== Arabidopsis thaliana PER3 – Peroxidase 3 ==

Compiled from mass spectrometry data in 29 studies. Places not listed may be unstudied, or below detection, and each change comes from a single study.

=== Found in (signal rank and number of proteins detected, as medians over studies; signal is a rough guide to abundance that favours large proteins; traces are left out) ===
root  rank 250 of 4800 (7 studies, 43 to 420)
seedling  rank 1400 of 4300 (14 studies, middle half 880 to 2000)
shoot  rank 2300 of 6100 (2 studies, 1100 to 3600)
seed  rank 3300 of 7800 (1 study)
whole plant  rank 2600 of 4800 (4 studies, 1400 to 3900)

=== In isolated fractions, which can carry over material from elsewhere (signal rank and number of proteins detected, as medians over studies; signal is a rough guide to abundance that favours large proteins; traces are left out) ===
leaf apoplast, apoplastic fluid  rank 140 of 1800 (1 study)
leaf apoplast, apoplastic fluid (Arabidopsis thaliana with Albugo laibachii)  rank 210 of 2000 (1 study)
leaf apoplast, apoplastic fluid (Arabidopsis thaliana with Albugo candida)  rank 300 of 2000 (1 study)
leaf, apoplastic fluid  rank 320 of 1300 (1 study)
leaf, cell wall  rank 510 of 2300 (1 study)

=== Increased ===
Arabidopsis thaliana Col-0 plants | nitrogen starvation vs control with nitrogen | 3.5× (n=4)
Arabidopsis thaliana plants | carbon starvation vs control with carbon, in atg5 knockout | 1.8× (n=4)
Arabidopsis thaliana plants | carbon starvation vs control with carbon, in atg8 nine-gene mutant | 2× (n=4)

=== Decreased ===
apoplastic cell wall-associated proteins extracted with CaCl2 from rosettes of Arabidopsis thaliana accession Col-0 | cold acclimation vs non-acclimated | 1.6× (n=4)
whole Arabidopsis thaliana plants | var1-1 mutant vs wild type, under cold stress at 12 °C | quantified only in WT cold (n=3)